Title: Mus musculus Gpx1, Glutathione peroxidase 1 (entries 1 to 257 of 515)

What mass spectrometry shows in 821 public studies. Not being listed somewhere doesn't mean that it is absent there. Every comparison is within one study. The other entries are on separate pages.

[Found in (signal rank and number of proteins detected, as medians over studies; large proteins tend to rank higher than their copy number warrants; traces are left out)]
- peritoneal macrophages: #32 of 6800 (1 study)
- primary hepatocytes: #72 of 4900 (2 studies, 64 to 79)
- liver: #100 of 4300 (99 studies, middle half 64 to 160)
- gonadal adipose tissue: #130 of 6400 (1 study)
- splenic red pulp macrophages: #130 of 6400 (1 study)
- kidney tubules: #130 of 6100 (2 studies, 120 to 140)
- gonadal white adipocytes: #150 of 7600 (1 study)
- AML cells: #140 of 5600 (1 study)
- spleen: #160 of 6100 (13 studies, middle half 140 to 330)
- hepatocytes: #130 of 3900 (5 studies, 64 to 220)
- visceral adipose tissue: #180 of 6300 (2 studies, 130 to 230)
- peritoneal exudate cells: #160 of 4700 (1 study)
- LSK hematopoietic stem and progenitor cells: #93 of 1500 (1 study)
- bone marrow neutrophils: #150 of 3700 (4 studies, 70 to 1000)
- blood progenitor cells: #220 of 8300 (1 study)
- reticulocytes: #110 of 2000 (1 study)
- epididymal white adipose tissue: #170 of 4800 (5 studies, 29 to 780)
- subcutaneous white adipose tissue: #200 of 6100 (3 studies, 84 to 310)
- peritoneal mast cells: #180 of 4700 (1 study)
- forearm bone: #220 of 6400 (1 study)
- bone marrow inflammatory monocytes: #230 of 6700 (1 study)
- pelvis: #220 of 6100 (1 study)
- kidney (Mus musculus with Mouse kidney parvovirus): #130 of 2100 (1 study)
- alveolar macrophages: #190 of 4000 (1 study)
- fetal liver HSPCs: #180 of 3800 (1 study)
- preMegE bone marrow progenitors: #200 of 4200 (1 study)
- subcutaneous adipose tissue: #240 of 6200 (2 studies, 170 to 310)
- bone marrow monocytes: #200 of 4100 (1 study)
- blood myeloid cells: #240 of 6000 (1 study)
- leukemia stem cells: #250 of 6100 (2 studies, 190 to 310)
- kidney: #220 of 4600 (29 studies, middle half 99 to 310)
- calvaria: #220 of 4600 (1 study)
- femur: #210 of 3700 (2 studies, 180 to 240)
- lung neutrophils: #220 of 4000 (2 studies, 200 to 240)
- bone marrow: #180 of 2600 (5 studies, 89 to 310)
- paw skin: #300 of 6900 (2 studies, 200 to 390)
- neuroblastoma tumor: #360 of 8200 (2 studies, 300 to 420)
- large intestine: #340 of 7300 (1 study)
- liver-recruited macrophages: #280 of 4600 (1 study)
- marginal zone B cells: #290 of 4900 (1 study)
- splenic marginal zone B cells: #290 of 4900 (1 study)
- spinal cord macrophages: #380 of 8400 (1 study)
- kidney cortex: #180 of 1800 (1 study)
- cerebral microvessels: #200 of 2300 (1 study)
- lineage-negative bone marrow cells: #270 of 4000 (1 study)
- preCFU-E bone marrow progenitors: #280 of 4400 (1 study)
- lung: #300 of 5000 (22 studies, middle half 170 to 490)
- glomeruli: #430 of 9700 (1 study)
- blood basophils: #260 of 3700 (1 study)
- thymus: #390 of 7800 (3 studies, 370 to 600)
- nucleus pulposus: #290 of 4300 (1 study)
- stomach: #410 of 7700 (3 studies, 360 to 590)
- synovial fluid: #220 of 2000 (1 study)
- γδT17 cells: #380 of 6100 (1 study)
- kidney glomerulus: #470 of 8800 (1 study)
- adipose tissue: #410 of 6500 (1 study)
- pancreatic ductal adenocarcinoma xenograft (Homo sapiens with Mus musculus): #270 of 2800 (1 study)
- MutuDC cells: #420 of 6400 (1 study)
- activated B cells: #470 of 7800 (2 studies, 240 to 700)
- jejunum: #360 of 4500 (4 studies, 280 to 530)
- aortic root: #280 of 2400 (1 study)
- thoracic aorta: #370 of 4400 (2 studies, 360 to 380)
- midbrain: #400 of 5100 (1 study)
- myeloid-derived suppressor cells: #110 of 340 (1 study)
- aorta: #310 of 2800 (6 studies, 160 to 470)
- glomerulus: #390 of 4200 (5 studies, 160 to 980)
- type II pneumocytes: #240 of 1600 (1 study)
- spleen T cells: #360 of 3300 (1 study)
- mast cells: #500 of 6600 (1 study)
- blood plasma (Mus musculus with Candida albicans): #140 of 450 (1 study)
- hematopoietic progenitor cells: #520 of 6600 (1 study)
- intestine: #500 of 6000 (4 studies, 270 to 2100)
- intestinal dendritic cells: #160 of 580 (1 study)
- right atrium: #490 of 5500 (2 studies)
- superior mesenteric artery: #340 of 2400 (1 study)
- sublingual gland: #420 of 3900 (1 study)
- Hoxb8-derived macrophages: #490 of 5100 (2 studies, 210 to 770)
- Renca cells: #210 of 920 (1 study)
- small intestine: #500 of 5200 (3 studies, 210 to 880)
- ear dermis: #310 of 2000 (1 study)
- bronchoalveolar lavage fluid: #230 of 1100 (3 studies, 220 to 280)
- hepatocellular carcinoma tumor: #240 of 1100 (1 study)
- submandibular gland: #450 of 3900 (1 study)
- cochlea: #260 of 1300 (1 study)
- spleen B cells: #570 of 5900 (2 studies, 440 to 700)
- small mesenteric artery: #240 of 1100 (1 study)
- dorsal root ganglion macrophages: #340 of 1900 (1 study)
- abscess interface (Mus musculus with Staphylococcus aureus): #370 of 2200 (1 study)
- hematopoietic stem cells: #310 of 1500 (3 studies, 140 to 830)
- intestinal epithelial cells: #690 of 7300 (1 study)
- kidney abscess (Mus musculus with Staphylococcus aureus): #380 of 2100 (1 study)
- left atrium: #620 of 5300 (2 studies, 600 to 630)
- brown adipose tissue: #530 of 3800 (12 studies, middle half 420 to 580)
- ovary: #720 of 6900 (2 studies, 630 to 810)
- pancreatic beta cells: #450 of 2700 (2 studies, 250 to 660)
- gonadal white adipose tissue: #290 of 1000 (1 study)
- tendon: #500 of 3000 (2 studies, 240 to 740)
- sciatic nerve: #670 of 5500 (6 studies, 410 to 2300)
- lens fiber cells: #440 of 2300 (1 study)
- pancreatic epithelial cells: #680 of 5400 (1 study)
- lacrimal gland: #360 of 1500 (1 study)
- forepaw: #560 of 3500 (1 study)
- pancreatic cancer organoids: #680 of 5100 (1 study)
- back skin dermis: #410 of 1900 (1 study)
- CD4+ T cells: #750 of 6100 (9 studies, middle half 660 to 800)
- oocytes: #590 of 3600 (4 studies, 440 to 2000)
- blood plasma: #270 of 760 (13 studies, middle half 210 to 300)
- naive CD4+ T cells: #550 of 3100 (3 studies, 480 to 2400)
- trachea: #350 of 1300 (1 study)
- skin: #510 of 2600 (4 studies, 260 to 640)
- cecum: #650 of 4200 (1 study)
- distal colon: #780 of 6000 (1 study)
- dorsal root ganglion: #900 of 7900 (3 studies, 880 to 2400)
- monocytic MDSCs: #440 of 1900 (1 study)
- pancreatic islets: #780 of 5700 (6 studies, 460 to 940)
- splenic CD4+ T cells: #420 of 1700 (1 study)
- liver sinusoidal endothelial cells: #840 of 6500 (1 study)
- right ventricle: #720 of 4800 (4 studies, 640 to 900)
- saliva: #560 of 2700 (1 study)
- urine: #270 of 610 (4 studies, 250 to 720)
- ascites: #420 of 1500 (2 studies, 380 to 450)
- proximal colon: #840 of 5900 (1 study)
- left ventricle: #750 of 4700 (6 studies, 580 to 1600)
- small intestine epithelium: #710 of 4200 (2 studies, 540 to 890)
- carotid artery: #190 of 300 (1 study)
- cortico-hippocampal neurons: #690 of 3800 (1 study)
- lung fibroblasts: #940 of 7100 (1 study)
- preosteoclasts: #840 of 5600 (1 study)
- morula: #640 of 3300 (3 studies, 480 to 1000)
- oocytes and preimplantation embryos: #580 of 2600 (1 study)
- blood serum: #330 of 840 (3 studies, 280 to 350)
- back skin: #690 of 3600 (1 study)
- microglia: #900 of 6000 (9 studies, middle half 750 to 1000)
- B cells: #920 of 6000 (3 studies, 310 to 1100)
- CD8+ T cells: #960 of 6500 (14 studies, middle half 730 to 1600)
- tear fluid: #440 of 1300 (2 studies, 380 to 490)
- cortical astrocytes: #980 of 6500 (1 study)
- seminal vesicle: #300 of 560 (1 study)
- bone marrow pro/pre-B cells: #810 of 4200 (1 study)
- late 2-cell embryo: #910 of 5200 (2 studies, 900 to 920)
- aortic arch: #520 of 1700 (3 studies, 250 to 550)
- embryo head: #1100 of 7400 (1 study)
- muscle-tendon junction: #750 of 3400 (1 study)
- heart: #780 of 3600 (35 studies, middle half 540 to 1000)
- colon (Mus musculus with Citrobacter rodentium): #890 of 4700 (1 study)
- cortical cultures: #850 of 4200 (1 study)
- cortical GFP-negative cells: #820 of 3900 (2 studies, 640 to 1000)
- brain endothelial cells: #800 of 3700 (6 studies, 230 to 1900)
- metaphase II oocytes: #530 of 1600 (1 study)
- late 1-cell embryo: #960 of 5200 (2 studies, 900 to 1000)
- nucleus accumbens: #970 of 5400 (1 study)
- mammary xenograft tumor (Homo sapiens with Mus musculus): #1200 of 8100 (1 study)
- pre-B cells: #730 of 3000 (2 studies, 210 to 1300)
- anterior presomitic mesoderm: #1200 of 7500 (1 study)
- somites: #1200 of 7500 (1 study)
- soleus muscle: #910 of 4500 (6 studies, 470 to 1400)
- cornea (Mus musculus with Homo sapiens): #390 of 830 (1 study)
- spermatogonia: #1000 of 5900 (2 studies, 1000 to 1100)
- reprogrammed hepatocytes: #840 of 3800 (1 study)
- cardiac outflow tract: #1100 of 6200 (1 study)
- posterior presomitic mesoderm: #1200 of 7400 (1 study)
- alveolar type 2 cells: #860 of 3700 (1 study)
- colon: #830 of 3400 (11 studies, middle half 660 to 930)
- Paneth cells: #960 of 4600 (1 study)
- thalamus: #1300 of 8800 (1 study)
- middle cerebral artery: #470 of 1100 (1 study)
- Paneth cells (Mus musculus with Salmonella enterica): #980 of 4600 (1 study)
- cortical cultures (Mus musculus with Human alphaherpesvirus 1): #930 of 4100 (1 study)
- quadriceps muscle: #810 of 3100 (3 studies, 440 to 1300)
- heart infarct border zone: #780 of 2900 (1 study)
- bone marrow stromal cells: #410 of 800 (1 study)
- calvarial osteoblasts: #1000 of 4800 (1 study)
- T cells: #1000 of 5100 (4 studies, 420 to 1500)
- rectus femoris muscle: #780 of 2700 (1 study)
- MII oocytes: #920 of 3800 (4 studies, 440 to 1100)
- pancreas: #1100 of 4800 (4 studies, 370 to 1400)
- cornea: #480 of 1000 (2 studies, 410 to 550)
- lung tumor: #1100 of 5000 (2 studies, 860 to 1300)
- muscle: #900 of 3500 (1 study)
- intestinal crypts: #940 of 3800 (2 studies, 270 to 1600)
- pluripotent stem cells: #1300 of 7000 (1 study)
- suprachiasmatic nucleus: #590 of 1500 (1 study)
- full-grown oocytes: #720 of 2200 (1 study)
- activated splenocytes: #1100 of 5000 (1 study)
- 1-cell embryo: #700 of 2000 (2 studies, 550 to 840)
- skin fibroblasts: #1100 of 5400 (1 study)
- cytotoxic T cells: #1300 of 6600 (5 studies, 1200 to 1700)
- naive CD8+ T cells: #1100 of 4700 (2 studies, 890 to 1300)
- lymph node T cells: #1300 of 7000 (1 study)
- 2-cell embryo: #680 of 1800 (2 studies, 520 to 830)
- cecal submucosal edema: #720 of 2100 (1 study)
- amniotic fluid: #360 of 530 (1 study)
- activated T cells: #760 of 2300 (1 study)
- gastric epithelial cells: #1000 of 4400 (1 study)
- prostate: #880 of 3100 (2 studies, 600 to 1200)
- skeletal muscle: #940 of 3500 (14 studies, middle half 720 to 1200)
- neocortex: #1100 of 5100 (1 study)
- diaphragm: #1300 of 6100 (1 study)
- granulosa cells: #910 of 3200 (1 study)
- 8-cell embryo: #790 of 2400 (3 studies, 530 to 900)
- cancer-associated fibroblasts: #1200 of 5500 (1 study)
- Ba/F3 cells: #1200 of 5300 (2 studies, 810 to 1600)
- forebrain: #1100 of 4700 (2 studies, 1100 to 1200)
- circle of Willis: #1000 of 4000 (1 study)
- hypothalamus: #1200 of 5000 (8 studies, middle half 1000 to 1600)
- MIN6 cells: #1300 of 5600 (2 studies, 600 to 1900)
- B16 cells: #1300 of 5600 (1 study)
- embryonic stem cells: #1200 of 4900 (25 studies, middle half 930 to 2200)
- feces (microbial community with Mus musculus): #470 of 750 (1 study)
- 4-cell embryo: #770 of 2000 (3 studies, 500 to 900)
- embryonic cerebral cortex: #1400 of 6200 (2 studies, 1000 to 1700)
- natural killer cells: #1200 of 4600 (2 studies, 600 to 1700)
- tibialis anterior muscle: #760 of 1900 (4 studies, 380 to 1100)
- liver endothelial cells: #1100 of 4100 (1 study)
- BV-2 cells: #1400 of 6100 (4 studies, 1000 to 3500)
- muscle stem cells: #1300 of 5900 (2 studies, 940 to 1700)
- peripheral nerve: #950 of 2900 (1 study)
- neural retina: #1400 of 6200 (2 studies, 730 to 2100)
- cultured microglia: #1500 of 7000 (1 study)
- spinal cord: #1000 of 3400 (4 studies, 550 to 1700)
- astrocytes: #1500 of 6800 (2 studies, 390 to 2600)
- retinal progenitor cells: #1200 of 4700 (1 study)
- lens: #1000 of 3100 (2 studies, 970 to 1000)
- cortex: #1200 of 4200 (3 studies, 730 to 1400)
- striatum: #1300 of 4900 (10 studies, middle half 890 to 1800)
- bEnd.3 cells: #1300 of 5300 (2 studies, 780 to 1900)
- corpus callosum: #1300 of 5100 (2 studies, 1200 to 1400)
- cortical thymic epithelial cells: #990 of 2900 (1 study)
- bone marrow-derived macrophages: #1400 of 6100 (9 studies, middle half 1100 to 2100)
- primary myoblasts: #1300 of 5000 (2 studies, 940 to 1700)
- ileum: #740 of 1600 (3 studies, 460 to 940)
- embryo: #1400 of 5400 (2 studies, 900 to 1900)
- germinal vesicle oocytes: #1200 of 3800 (2 studies, 650 to 1700)
- cerebellum: #1300 of 4500 (10 studies, middle half 960 to 1700)
- LLC cells: #1400 of 5500 (1 study)
- brain: #1400 of 5400 (37 studies, middle half 1200 to 1800)
- gastrocnemius muscle: #1100 of 3100 (6 studies, 170 to 1400)
- heart left ventricle: #1100 of 2900 (7 studies, 870 to 3000)
- podocytes: #1500 of 5500 (2 studies, 1000 to 1900)
- NCU10K cells: #1200 of 3600 (1 study)
- Hoxb8 progenitor cells: #1400 of 4800 (1 study)
- J774A.1 cells: #1600 of 5900 (1 study)
- glomerular endothelial cells: #1300 of 4000 (1 study)
- neural stem cells: #1300 of 4000 (3 studies, 1100 to 1600)
- testis: #1500 of 5200 (9 studies, middle half 1300 to 1700)
- mammary tumor cells: #1100 of 2800 (2 studies, 520 to 1700)
- T-cell blasts: #1400 of 4100 (1 study)
- cardiomyocytes: #900 of 1800 (3 studies, 830 to 1500)
- colon enterocytes: #830 of 1500 (1 study)
- cerebrospinal fluid: #940 of 1900 (4 studies, 420 to 1400)
- osteoclasts: #1300 of 3400 (1 study)
- inhibitory forebrain neurons: #1300 of 3800 (1 study)
- Purkinje cells: #1100 of 2600 (1 study)
- brainstem: #1500 of 5000 (2 studies, 1500 to 1600)
- head: #1700 of 5800 (1 study)
- spinal cord stem cell cultures: #1600 of 4900 (1 study)
- colonic mucus: #860 of 1500 (1 study)